# Homo sapiens FST – Follistatin

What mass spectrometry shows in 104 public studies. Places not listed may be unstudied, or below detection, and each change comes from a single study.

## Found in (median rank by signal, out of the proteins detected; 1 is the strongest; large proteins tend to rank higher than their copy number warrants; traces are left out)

  prostate cancer cells | rank 700 of 4500 (2 studies, 340 to 1100)
  follicular fluid | rank 340 of 980 (1 study)
  1321N1 cells | rank 1400 of 11000 (1 study)
  3D bone model | rank 900 of 3300 (1 study)
  valve interstitial cells | rank 1500 of 7600 (1 study)
  coronary artery smooth muscle cells | rank 1300 of 4000 (1 study)
  K029A cells | rank 1700 of 6300 (1 study)
  HPDE cells | rank 1300 of 2500 (1 study)
  CuFi-5 cells | rank 1600 of 3700 (1 study)
  BxPC-3 cells | rank 1300 of 2400 (1 study)
  articular chondrocytes | rank 2400 of 7200 (1 study)
  carotid atherosclerotic plaque | rank 2000 of 4400 (1 study)
  SU.86.86 cells | rank 2800 of 7900 (1 study)
  mitral valve | rank 1900 of 3000 (1 study)
  embryoid bodies | rank 2900 of 7200 (1 study)
  dental pulp stem cells | rank 2300 of 4400 (1 study)
  MRC-5 cells (Homo sapiens with Simian adenovirus Y25 with Severe acute respiratory syndrome coronavirus 2) | rank 2700 of 5900 (1 study)
  foreskin fibroblasts | rank 3000 of 7200 (1 study)
  MRC-5 cells | rank 2900 of 5900 (1 study)
  N/TERT-1 keratinocytes | rank 3200 of 6900 (1 study)
  mesenchymal stem cells | rank 3300 of 6800 (1 study)
  aortic valve | rank 2500 of 3800 (1 study)
  OKF6/TERT1 cells | rank 2600 of 4100 (1 study)
  breast | rank 3500 of 7300 (1 study)
  bronchial epithelial cells | rank 3100 of 5500 (1 study)
  VL-17A cells | rank 3300 of 6100 (1 study)
  bronchial epithelial cells (Homo sapiens with Severe acute respiratory syndrome coronavirus 2) | rank 3100 of 5400 (1 study)
  bronchial epithelial cells (Homo sapiens with Severe acute respiratory syndrome-related coronavirus) | rank 3200 of 5400 (1 study)
  PC-3 cells | rank 3600 of 7000 (4 studies, 2200 to 5000)
  Huh7 cells | rank 4200 of 9000 (4 studies, 4100 to 5000)
  BT40 cells | rank 3000 of 4600 (1 study)
  head and neck squamous cell carcinoma tumor | rank 4300 of 9200 (1 study)
  induced pluripotent stem cells | rank 4200 of 8700 (2 studies, 3300 to 5100)
  fibroblasts (Homo sapiens with Murine respirovirus) | rank 4000 of 7300 (1 study)
  thoracic aorta | rank 3900 of 6800 (1 study)
  HaCaT cells | rank 3600 of 5800 (1 study)
  Huh7 cells (Homo sapiens with Severe acute respiratory syndrome coronavirus 2) | rank 4200 of 7600 (1 study)
  A375 cells | rank 4500 of 8500 (2 studies, 3600 to 5500)
  lentoid bodies | rank 4700 of 8700 (1 study)
  HaCaT cells (Homo sapiens with Human alphaherpesvirus 1) | rank 3900 of 5800 (1 study)
  embryonic stem cells | rank 5000 of 8900 (1 study)
  fibroblasts | rank 4600 of 7500 (2 studies, 3900 to 5300)
  HepG2 cells | rank 4800 of 8200 (3 studies, 4500 to 6100)
  HT-1080 cells | rank 5600 of 8500 (2 studies, 5300 to 5900)
  iPSC-derived cardiomyocytes | rank 7300 of 11000 (1 study)

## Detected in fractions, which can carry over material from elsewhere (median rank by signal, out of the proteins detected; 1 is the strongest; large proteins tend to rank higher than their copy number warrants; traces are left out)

  keratinocytes, culture medium | rank 18 of 1400 (2 studies, 18 to 19)
  dental pulp stem cells, culture medium | rank 36 of 2300 (1 study)
  HBEC34-KT cells, culture medium | rank 42 of 1400 (1 study)
  stem cells from human exfoliated deciduous teeth, culture medium | rank 59 of 2100 (1 study)
  ASC52telo cells, extracellular vesicles | rank 79 of 3700 (1 study)
  prostate cancer cells, culture medium | rank 80 of 3600 (2 studies, 68 to 92)
  HS-5 cells, culture medium | rank 74 of 1900 (1 study)
  bone marrow mesenchymal stromal cells, culture medium | rank 84 of 1900 (1 study)
  MDA-MB-231 cells, culture medium | rank 110 of 2700 (3 studies, 36 to 730)
  fibroblasts, culture medium | rank 86 of 620 (1 study)
  cancer-associated fibroblasts, culture medium | rank 270 of 4100 (1 study)
  HNSCC cell lines, culture medium | rank 240 of 3000 (1 study)
  BxPC-3 cells, culture medium | rank 220 of 2600 (1 study)
  MEG-01 cells, secretome | rank 220 of 2300 (1 study)
  mesenchymal stromal cells, extracellular vesicles | rank 210 of 2200 (1 study)
  HCC4011 cells, culture medium | rank 150 of 850 (1 study)
  hTERT-RPE1 cells, culture medium | rank 130 of 540 (1 study)
  N/TERT keratinocytes, culture medium | rank 150 of 740 (1 study)
  cancer-associated myofibroblasts, culture medium | rank 190 of 1000 (1 study)
  A431 cells, culture medium | rank 240 of 1100 (1 study)
  bone marrow mesenchymal stem cells, culture medium | rank 220 of 870 (1 study)
  cardiac progenitor cells, extracellular vesicles | rank 230 of 880 (1 study)
  breast fibroblasts, extracellular vesicles | rank 350 of 1900 (1 study)
  WI-26 fibroblasts, culture medium | rank 360 of 2000 (1 study)
  HaCaT cells, culture medium | rank 300 of 1300 (1 study)
  HPDE cells, culture medium | rank 370 of 2000 (1 study)
  HUVEC, culture medium | rank 510 of 3100 (1 study)
  pancreatic stellate cells, culture medium | rank 440 of 2100 (1 study)
  myotubes, culture medium | rank 490 of 2500 (1 study)
  Huh7 cells, culture medium | rank 390 of 1400 (1 study)
  3D bone model, culture medium | rank 500 of 2300 (1 study)
  adipocytes, culture medium | rank 470 of 1600 (1 study)
  PC-3 cells, membranes | rank 1200 of 4600 (1 study)

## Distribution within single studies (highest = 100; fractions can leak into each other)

  pleura cancer cell lines 100, upper aerodigestive tract cancer cell lines 42, esophagus cancer cell lines 13, bone cancer cell lines 8, down to stomach cancer cell lines 2
  foreskin fibroblasts 100, embryoid bodies 95, induced pluripotent stem cells 11
  embryoid bodies 100, foreskin fibroblasts 47, embryonic stem cells 26
  SU.86.86 cells 100, COR-L24 cells 2, TT cells 1
  cancer-associated fibroblasts culture medium 100, colorectal cancer cell lines culture medium 19, lung cancer cell lines culture medium 18, pancreatic cancer cell lines culture medium 14
  fractions of MDA-MB-231 cells: large extracellular vesicles 100, small extracellular vesicles 9, motile vesicles 5, blebbisomes 4

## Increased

  human ASC/TERT1 adipose-derived mesenchymal stem cells carrying an empty vector | osteogenic induction for 14 days vs growth medium (day 0), mock control cells | 3.4-fold (n=3)
  concentrated conditioned medium of human bone marrow-derived multipotent stromal cells cultured in serum-free medium | IFN-gamma vs untreated | 2.1-fold (n=4)
  human BxPC-3 pancreatic ductal adenocarcinoma cells | RS-35d (20 µM, 24 h) vs DMSO vehicle | 2.6-fold (n=3)
  human Calu-3 lung adenocarcinoma cells | ancestral SARS-CoV-2 (3 days) vs UV-inactivated ancestral virus | 1.4-fold (n=3)
  human Calu-3 lung adenocarcinoma cells | ancestral SARS-CoV-2 (3 days) vs not infected | 1.4-fold (n=3)
  human Calu-3 lung adenocarcinoma cells | alpha variant SARS-CoV-2 (3 days) vs not infected | 1.6-fold (n=3)
  human Calu-3 lung adenocarcinoma cells | alpha variant SARS-CoV-2 (7 days) vs not infected | 1.9-fold (n=3)
  cultured human cells (FamC set) | Torin plus ATR inhibitor vs Torin alone | 1.6-fold (n=4)
  embryoid bodies differentiated from human hi12 iPSCs vs human hi12 induced pluripotent stem cells | embryoid bodies vs iPSCs | 8.8-fold (n=3)
  embryoid bodies differentiated from human H9 embryonic stem cells vs human H9 embryonic stem cells | embryoid body differentiation vs undifferentiated stem cells | 1.9-fold (n=3)
  embryoid bodies differentiated from human HS980 embryonic stem cells vs human HS980 embryonic stem cells | embryoid body differentiation vs undifferentiated stem cells | 3.6-fold (n=3)
  human HepG2 cells | PRMT6 knockout vs none, both in JMJD5 knockout cells | 1.6-fold (n=3)
  human HT-1080 cells | NCGC-6782 (1 µM, 24 h) vs DMSO | 7.5-fold (n=4)
  human hTERT-RPE-1 cells synchronised with palbociclib | 6 h (S phase) vs 0 h after release from palbociclib arrest | 1.6-fold (n=2)
  human Huh7 hepatoma cells | 10 mM FAC vs untreated | 1.6-fold (n=4)
  human iPSC-derived cells carrying doxycycline-inducible NGN2, cultured feeder-free | day 14 of neuronal induction vs undifferentiated iPSCs | quantified only in Day 14 neurons (n=3)
  human Ff-I01 iPSCs differentiated into hepatocyte-like cells in 2D culture | day 4 of differentiation vs day 0 iPSCs | 4.4-fold (n=2)
  human Ff-I01 iPSCs differentiated into hepatocyte-like cells in 2D culture | day 7 of differentiation vs day 0 iPSCs | 6.2-fold (n=3)
  human Ff-I01 iPSCs differentiated into hepatocyte-like cells in 2D culture | day 9 of differentiation vs day 0 iPSCs | 4.9-fold (n=3)
  human Ff-I01 iPSCs differentiated into hepatocyte-like cells in 2D culture | day 11 of differentiation vs day 0 iPSCs | 8.1-fold (n=3)
  human Ff-I01 iPSCs differentiated into hepatocyte-like cells in 2D culture | day 13 of differentiation vs day 0 iPSCs | 5.3-fold (n=3)
  human JMSU1 bladder cancer cells | erdafitinib-resistant vs parental | 1.8-fold (n=3)
  human K029A melanoma cells | pitavastatin (24 h) vs DMSO, in BRAF-inhibitor resistant cells | 2.2-fold (n=3)
  human K029A melanoma cells | chronic BRAF-inhibitor resistant vs parental, both DMSO-treated | 13-fold (n=3)
  chronically BRAF-inhibitor adapted human K029A melanoma cells | pitavastatin (24 h) vs DMSO, in LacZ-expressing cells | 1.6-fold (n=3)
  early-stage non-small cell lung cancer tumours | squamous cell carcinoma vs adenocarcinoma | 3.1-fold (n=32)
  conditioned culture medium of human Man-13 embryonic stem cells | E6 medium (no FGF2 or TGFβ, 48 h) vs E8 medium | 3.9-fold (n=4)
  human PC3 cells | compound T (48 h) vs DMSO | 2.1-fold (n=3)
  human U-2 OS osteosarcoma cells | CPSF6 knockdown vs non-silencing control, both at 39 °C | quantified only in CPSF6 KD 39 °C (n=4)

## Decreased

  human A375 melanoma cells | riboflavin-deficient vs 1 µM riboflavin medium, 144 h | 2.7-fold (n=5)
  conditioned medium of human adipocytes differentiated in culture from adipose-derived stem cells | HSL siRNA knockdown vs control GFP siRNA | 2.1-fold (n=8)
  concentrated conditioned medium of human bone marrow-derived multipotent stromal cells cultured in serum-free medium | CHIR99021 vs untreated | 2.1-fold (n=4)
  concentrated conditioned medium of human bone marrow-derived multipotent stromal cells cultured in serum-free medium | CHIR99021 plus IFN-gamma vs IFN-gamma alone | 2.5-fold (n=4)
  surgically resected breast tissue from patients with triple-negative breast cancer | triple-negative breast tumor vs matched adjacent non-tumor tissue | 2.8-fold (n=9)
  secreted proteins in conditioned medium of cultured human cells | STM METTL3 inhibitor vs DMSO | 1.6-fold (n=4)
  human HepG2 hepatoma cells | acetaminophen vs DMSO vehicle | 2.1-fold (n=3)
  human HepG2 cells | JMJD5 knockout vs wild type | 1.5-fold (n=3)
  human HFFF-TERT fibroblasts | vaccinia virus 8 h vs 18 h mock | 1.3-fold (n=3)
  human HFFF-TERT fibroblasts | vaccinia virus 12 h vs 18 h mock | 1.7-fold (n=3)
  human HFFF-TERT fibroblasts | vaccinia virus 18 h vs 18 h mock | 1.9-fold (n=3)
  human HFFF-TERT fibroblasts, cell-surface glycoprotein enrichment | vaccinia virus infection (18 h) vs mock | 1.9-fold (n=2)
  human HFFF-TERT telomerase-immortalised foreskin fibroblasts | MVA infection (12 h) vs mock-infected | 1.6-fold (n=2)
  human HFFF-TERT telomerase-immortalised foreskin fibroblasts | MVA infection with cytosine arabinoside (18 h) vs mock-infected | 1.5-fold (n=2)
  secretome (conditioned medium) of human Huh-7 cells | 5 uM alpha-amanitin (24 h) vs DMSO control | 2.3-fold (n=2)
  proliferative early-passage human IMR90 lung fibroblasts | Inflachromene (5 days) vs untreated | 1.9-fold (n=3)
  proliferative early-passage human IMR90 lung fibroblasts | DMAG-17 (3 days) vs untreated | 2.3-fold (n=3)
  human IMR90 lung fibroblasts | 8 uM Bortezomib (4 h) vs untreated, proliferative cells | 1.6-fold (n=4)
  human IMR90 lung fibroblasts | 8 uM Bortezomib (4 h) vs untreated, senescent cells | 1.9-fold (n=4)
  human induced pluripotent stem cells 201B7 vs human dermal fibroblasts HDF1388 in culture | iPSC 201B7 vs parental dermal fibroblasts | 3.3-fold (n=3)
  human induced pluripotent stem cells differentiated into keratinocytes in culture | day 17 of differentiation vs day 0 | 2.2-fold (n=5)
  human K029A melanoma cells | pitavastatin plus GGPP vs pitavastatin alone, in BRAF-inhibitor resistant cells | 2.2-fold (n=3)
  human MDA-MB-231 breast cancer cells | palbociclib (7 days) vs DMSO, serum-free medium for the last 24 h | 1.3-fold (n=3)
  serum-free culture medium of human MDA-MB-231 breast cancer cells | palbociclib (7 days) vs DMSO | 1.9-fold (n=3)
  human MDA-MB-231 triple-negative breast cancer cells | radioresistant vs parental (radiosensitive) | 6.8-fold (n=3)
  conditioned medium of human pancreatic stellate cells | SHP099 vs DMSO | 2.3-fold (n=3)

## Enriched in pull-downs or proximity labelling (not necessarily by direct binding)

  human cerebrospinal fluid peptides in the flow-through of mixed-mode anion exchange glycopeptide enrichment | nanoparticle set A enrichment vs no nanoparticles | quantified only in Nanoparticle A (n=2)
  human cerebrospinal fluid peptides in the flow-through of mixed-mode anion exchange glycopeptide enrichment | nanoparticle set B enrichment vs no nanoparticles | quantified only in Nanoparticle B (n=2)

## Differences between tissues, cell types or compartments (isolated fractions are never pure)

  Homo sapiens culture medium | CAF secretome vs colorectal cancer cell secretome | 4.1-fold higher (n=9)
  Homo sapiens | fibroblasts vs iPSCs | 9.2-fold higher (n=3)
  Homo sapiens | foreskin fibroblasts vs HS980 embryonic stem cells | 1.7-fold higher (n=3)
  Homo sapiens trophectoderm stem cells | extracellular vesicles vs whole cell lysate | quantified only in EVs (n=6)